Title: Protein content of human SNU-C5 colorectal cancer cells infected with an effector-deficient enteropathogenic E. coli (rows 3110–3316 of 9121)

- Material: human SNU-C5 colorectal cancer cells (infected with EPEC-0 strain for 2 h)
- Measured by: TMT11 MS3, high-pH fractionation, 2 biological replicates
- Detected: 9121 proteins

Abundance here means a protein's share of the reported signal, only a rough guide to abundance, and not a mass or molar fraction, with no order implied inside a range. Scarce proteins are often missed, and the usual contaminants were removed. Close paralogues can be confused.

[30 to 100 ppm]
AP2-associated protein kinase 1 (AAK1) [Q2M2I8]; Putative protein-lysine deacylase ABHD14B (ABHD14B) [Q96IU4]; Activator of basal transcription 1 (ABT1) [Q9ULW3]; Acyl-CoA-binding domain-containing protein 5 (ACBD5) [Q5T8D3]; Actin-related protein 10 (ACTR10) [Q9NZ32]; Aminoacylase-1 (ACY1) [Q03154]; Acireductone dioxygenase (ADI1) [Q9BV57]; Acylglycerol kinase, mitochondrial (AGK) [Q53H12]; A-kinase anchor protein 13 (AKAP13) [Q12802]; A-kinase anchor protein 8-like (AKAP8L) [Q9ULX6]; Alpha-1,3/1,6-mannosyltransferase ALG2 (ALG2) [Q9H553]; Anthrax toxin receptor 2 (ANTXR2) [P58335]; AP-3 complex subunit sigma-1 (AP3S1) [Q92572]; Rho guanine nucleotide exchange factor 12 (ARHGEF12) [Q9NZN5]; E3 ubiquitin-protein ligase ARIH2 (ARIH2) [O95376]; ADP-ribosylation factor-like protein 2 (ARL2) [P36404]; PRA1 family protein 3 (ARL6IP5) [O75915]; Plasma membrane calcium-transporting ATPase 1 (ATP2B1) [P20020]; ATP synthase gamma chain (atpG) [P0ABA6] from Escherichia coli; B-cell receptor-associated protein 29 (BCAP29) [Q9UHQ4]; Bcl-2-like protein 1 (BCL2L1) [Q07817]; 18S rRNA (guanine-N(7))-methyltransferase (BUD23) [O43709]; Caspase-3 (CASP3) [P42574]; Caspase-4 (CASP4) [P49662].
Coiled-coil domain-containing protein 25 (CCDC25) [Q86WR0]; Serine/threonine-protein kinase MRCK alpha (CDC42BPA) [Q5VT25]; Cyclin-dependent kinase 9 (CDK9) [P50750]; Ceramide synthase 2 (CERS2) [Q96G23]; Coiled-coil-helix-coiled-coil-helix domain-containing protein 2 (CHCHD2) [Q9Y6H1]; Chromodomain-helicase-DNA-binding protein 1-like (CHD1L) [Q86WJ1]; Charged multivesicular body protein 1a (CHMP1A) [Q9HD42]; CDGSH iron-sulfur domain-containing protein 2 (CISD2) [Q8N5K1]; Cyclin-dependent kinases regulatory subunit 2 (CKS2) [P33552]; C-Maf-inducing protein (CMIP) [Q8IY22]; Cytochrome c oxidase assembly factor 3 homolog, mitochondrial (COA3) [Q9Y2R0]; Conserved oligomeric Golgi complex subunit 5 (COG5) [Q9UP83]; Conserved oligomeric Golgi complex subunit 6 (COG6) [Q9Y2V7]; Cytochrome c oxidase subunit 7A2-like, mitochondrial (COX7A2L) [O14548]; Carnitine O-acetyltransferase (CRAT) [P43155]; Cleavage stimulation factor subunit 2 tau variant (CSTF2T) [Q9H0L4]; Cytochrome b5 type B (CYB5B) [O43169]; DDB1- and CUL4-associated factor 7 (DCAF7) [P61962]; DCN1-like protein 5 (DCUN1D5) [Q9BTE7]; L-xylulose reductase (DCXR) [Q7Z4W1]; DET1- and DDB1-associated protein 1 (DDA1) [Q9BW61]; Triacylglycerol hydrolase DDHD2 (DDHD2) [O94830]; Dihydroorotate dehydrogenase (quinone), mitochondrial (DHODH) [Q02127]; DnaJ homolog subfamily C member 11 (DNAJC11) [Q9NVH1].
Selenocysteine-specific elongation factor (EEFSEC) [P57772]; Iron uptake system component EfeO (efeO) [P0AB24] from Escherichia coli; EH domain-containing protein 2 (EHD2) [Q9NZN4]; Elongator complex protein 2 (ELP2) [Q6IA86]; Enterobactin synthase component B (entB) [P0ADI4] from Escherichia coli; Histone acetyltransferase p300 (EP300) [Q09472]; General transcription and DNA repair factor IIH helicase subunit XPD (ERCC2) [P18074]; Exonuclease 3'-5' domain-containing protein 2 (EXD2) [Q9NVH0]; Protein FAM83B (FAM83B) [Q5T0W9]; F-box only protein 6 (FBXO6) [Q9NRD1]; FYVE, RhoGEF and PH domain-containing protein 4 (FGD4) [Q96M96]; FHF complex subunit HOOK interacting protein 2A (FHIP2A) [Q5W0V3]; Fructosamine-3-kinase (FN3K) [Q9H479]; UAP56-interacting factor (FYTTD1) [Q96QD9]; Polypeptide N-acetylgalactosaminyltransferase 5 (GALNT5) [Q7Z7M9]; Glutaryl-CoA dehydrogenase, mitochondrial (GCDH) [Q92947]; Glucose-induced degradation protein 8 homolog (GID8) [Q9NWU2]; DNA replication complex GINS protein SLD5 (GINS4) [Q9BRT9]; Glutaredoxin-related protein 5, mitochondrial (GLRX5) [Q86SX6]; Glycolipid transfer protein (GLTP) [Q9NZD2]; Ganglioside GM2 activator (GM2A) [P17900]; Mannose-1-phosphate guanylyltransferase catalytic subunit beta (GMPPB) [Q9Y5P6]; Guanine nucleotide-binding protein G(i) subunit alpha-3 (GNAI3) [P08754]; GRIP1-associated protein 1 (GRIPAP1) [Q4V328].
Co-chaperonin GroES (groES) [P0A6F9] from Escherichia coli; Glutathione S-transferase theta-2B (GSTT2B) [P0CG30]; General transcription factor IIH subunit 3 (GTF2H3) [Q13889]; G2 and S phase-expressed protein 1 (GTSE1) [Q9NYZ3]; 2-hydroxyacyl-CoA lyase 1 (HACL1) [Q9UJ83]; 3'-5' exoribonuclease HELZ2 (HELZ2) [Q9BYK8]; Protein HGH1 homolog (HGH1) [Q9BTY7]; Biotin--protein ligase (HLCS) [P50747]; Hyaluronan mediated motility receptor (HMMR) [O75330]; Protein Hook homolog 2 (HOOK2) [Q96ED9]; Isocitrate dehydrogenase [NAD] subunit gamma, mitochondrial (IDH3G) [P51553]; Integrator complex subunit 4 (INTS4) [Q96HW7]; Iron-responsive element-binding protein 2 (IREB2) [P48200]; Cysteine desulfurase IscS (iscS) [P0A6B7] from Escherichia coli; Uncharacterized protein KIAA1143 (KIAA1143) [Q96AT1]; Importin subunit alpha-5 (KPNA1) [P52294]; Leucine--tRNA ligase (leuS) [P07813] from Escherichia coli; Leucine-rich repeat-containing protein 1 (LRRC1) [Q9BTT6]; Protein MAK16 homolog (MAK16) [Q9BXY0]; Mitogen-activated protein kinase 13 (MAPK13) [O15264]; Mitochondrial antiviral-signaling protein (MAVS) [Q7Z434]; MTOR-associated protein MEAK7 (MEAK7) [Q6P9B6]; Mediator of RNA polymerase II transcription subunit 17 (MED17) [Q9NVC6]; Mediator of RNA polymerase II transcription subunit 18 (MED18) [Q9BUE0].
7SK snRNA methylphosphate capping enzyme (MEPCE) [Q7L2J0]; Protein MMS22-like (MMS22L) [Q6ZRQ5]; Mortality factor 4-like protein 1 (MORF4L1) [Q9UBU8]; Mortality factor 4-like protein 2 (MORF4L2) [Q15014]; M-phase phosphoprotein 6 (MPHOSPH6) [Q99547]; Large ribosomal subunit protein uL13m (MRPL13) [Q9BYD1]; Large ribosomal subunit protein mL50 (MRPL50) [Q8N5N7]; Small ribosomal subunit protein bS16m (MRPS16) [Q9Y3D3]; Small ribosomal subunit protein bS1m (MRPS28) [Q9Y2Q9]; Phosphatidylinositol-3,5-bisphosphate 3-phosphatase MTMR6 (MTMR6) [Q9Y217]; NGFI-A-binding protein 2 (NAB2) [Q15742]; Condensin-2 complex subunit H2 (NCAPH2) [Q6IBW4]; Neurochondrin (NCDN) [Q9UBB6]; NADH dehydrogenase [ubiquinone] 1 alpha subcomplex subunit 5 (NDUFA5) [Q16718]; Neudesin (NENF) [Q9UMX5]; Nuclear factor 1 C-type (NFIC) [P08651]; Nucleoside diphosphate kinase B (NME2) [P22392]; Nucleolar MIF4G domain-containing protein 1 (NOM1) [Q5C9Z4]; Neuroplastin (NPTN) [Q9Y639]; 5'(3')-deoxyribonucleotidase, cytosolic type (NT5C) [Q8TCD5]; 5'-nucleotidase domain-containing protein 2 (NT5DC2) [Q9H857]; N-terminal Xaa-Pro-Lys N-methyltransferase 1 (NTMT1) [Q9BV86]; Nucleotide triphosphate diphosphatase NUDT15 (NUDT15) [Q9NV35]; Serine/threonine-protein kinase PAK 4 (PAK4) [O96013].
Poly(ADP-ribose) glycohydrolase (PARG) [Q86W56]; Peroxisomal membrane protein PEX14 (PEX14) [O75381]; Membrane-associated progesterone receptor component 1 (PGRMC1) [O00264]; Lysine-specific demethylase PHF2 (PHF2) [O75151]; Pleckstrin homology-like domain family A member 1 (PHLDA1) [Q8WV24]; Peptidyl-prolyl cis-trans isomerase NIMA-interacting 4 (PIN4) [Q9Y237]; Membrane-associated tyrosine- and threonine-specific cdc2-inhibitory kinase (PKMYT1) [Q99640]; DNA polymerase alpha subunit B (POLA2) [Q14181]; DNA polymerase epsilon subunit 3 (POLE3) [Q9NRF9]; RING-type E3 ubiquitin-protein ligase PPIL2 (PPIL2) [Q13356]; Inositol hexakisphosphate and diphosphoinositol-pentakisphosphate kinase 2 (PPIP5K2) [O43314]; Serine/threonine-protein phosphatase PP1-beta catalytic subunit (PPP1CB) [P62140]; Phostensin (PPP1R18) [Q6NYC8]; Protein phosphatase 3 catalytic subunit alpha (PPP3CA) [Q08209]; Tyrosine-protein phosphatase non-receptor type 23 (PTPN23) [Q9H3S7]; Receptor-type tyrosine-protein phosphatase kappa (PTPRK) [Q15262]; Glutamine and serine-rich protein 1 (QSER1) [Q2KHR3]; Ras-related protein Rab-5A (RAB5A) [P20339]; Ras-related protein Rab-8A (RAB8A) [P61006]; Ran-binding protein 9 (RANBP9) [Q96S59]; Ras-associated and pleckstrin homology domains-containing protein 1 (RAPH1) [Q70E73]; RNA-binding protein 7 (RBM7) [Q9Y580]; Recombining binding protein suppressor of hairless (RBPJ) [Q06330]; RNA exonuclease 4 (REXO4) [Q9GZR2].
Large ribosomal subunit protein eL37 (RPL37) [P61927]; DNA-directed RNA polymerase subunit alpha (rpoA) [P0A7Z4] from Escherichia coli; Active regulator of SIRT1 (RPS19BP1) [Q86WX3]; Ubiquitin-ribosomal protein eS31 fusion protein (RPS27A) [P62979]; Small ribosomal subunit protein eS28 (RPS28) [P62857]; Ribosomal protein S6 kinase alpha-4 (RPS6KA4) [O75676]; Small ribosomal subunit protein uS8 (rpsH) [P0A7W7] from Escherichia coli; Arginine/serine-rich coiled-coil protein 2 (RSRC2) [Q7L4I2]; Protein transport protein Sec61 subunit alpha isoform 1 (SEC61A1) [P61619]; Protein sel-1 homolog 1 (SEL1L) [Q9UBV2]; Sentrin-specific protease 3 (SENP3) [Q9H4L4]; Selenide, water dikinase 1 (SEPHS1) [P49903]; Septin-11 (SEPTIN11) [Q9NVA2]; Histone-lysine N-methyltransferase SETD2 (SETD2) [Q9BYW2]; Sideroflexin-3 (SFXN3) [Q9BWM7]; SH3 domain-binding glutamic acid-rich-like protein 3 (SH3BGRL3) [Q9H299]; Mitochondrial 2-oxoglutarate/malate carrier protein (SLC25A11) [Q02978]; Acetyl-coenzyme A transporter 1 (SLC33A1) [O00400]; SLC35A4 upstream open reading frame protein (SLC35A4) [L0R6Q1]; Adenosine 3'-phospho 5'-phosphosulfate transporter 1 (SLC35B2) [Q8TB61]; Anion exchange protein 2 (SLC4A2) [P04920]; High affinity cationic amino acid transporter 1 (SLC7A1) [P30825]; Nonsense-mediated mRNA decay factor SMG7 (SMG7) [Q92540]; Small nuclear ribonucleoprotein Sm D1 (SNRPD1) [P62314].
Sorting nexin-8 (SNX8) [Q9Y5X2]; Protein sprouty homolog 4 (SPRY4) [Q9C004]; Signal recognition particle 19 kDa protein (SRP19) [P09132]; Serine/arginine-rich splicing factor 10 (SRSF10) [O75494]; Metalloreductase STEAP3 (STEAP3) [Q658P3]; Striatin-4 (STRN4) [Q9NRL3]; Syntaxin-5 (STX5) [Q13190]; Polycomb protein SUZ12 (SUZ12) [Q15022]; Synergin gamma (SYNRG) [Q9UMZ2]; Serine/threonine-protein kinase TAO1 (TAOK1) [Q7L7X3]; Antigen peptide transporter 1 (TAP1) [Q03518]; Antigen peptide transporter 2 (TAP2) [Q03519]; Telomeric repeat-binding factor 2-interacting protein 1 (TERF2IP) [Q9NYB0]; Protein THEM6 (THEM6) [Q8WUY1]; Threonine--tRNA ligase (thrS) [P0A8M3] from Escherichia coli; Mitochondrial import inner membrane translocase subunit Tim23 (TIMM23) [O14925]; Transmembrane 9 superfamily member 1 (TM9SF1) [O15321]; Thiol S-methyltransferase TMT1B (TMT1B) [Q6UX53]; Trinucleotide repeat-containing gene 6B protein (TNRC6B) [Q9UPQ9]; Quinone oxidoreductase PIG3 (TP53I3) [Q53FA7]; Transformer-2 protein homolog beta (TRA2B) [P62995]; Trafficking protein particle complex subunit 12 (TRAPPC12) [Q8WVT3]; E3 ubiquitin-protein ligase TRIM56 (TRIM56) [Q9BRZ2]; Dual specificity protein kinase TTK (TTK) [P33981].
Ubiquitin-conjugating enzyme E2 D3 (UBE2D3) [P61077]; Ubiquitin-like protein 5 (UBL5) [Q9BZL1]; Valine--tRNA ligase (valS) [P07118] from Escherichia coli; Vesicle-associated membrane protein 7 (VAMP7) [P51809]; Vesicle-associated membrane protein 8 (VAMP8) [Q9BV40]; Vacuolar protein-sorting-associated protein 25 (VPS25) [Q9BRG1]; Vacuolar protein sorting-associated protein 28 homolog (VPS28) [Q9UK41]; Vacuolar protein sorting-associated protein 45 (VPS45) [Q9NRW7]; Visinin-like protein 1 (VSNL1) [P62760]; Wolframin (WFS1) [O76024]; Zinc finger CCCH domain-containing protein 13 (ZC3H13) [Q5T200]; Zinc finger CCCH domain-containing protein 7A (ZC3H7A) [Q8IWR0]; Zinc finger C3HC-type protein 1 (ZC3HC1) [Q86WB0]; Zinc finger protein 24 (ZNF24) [P17028]; Protein ZNRD2 (ZNRD2) [O60232].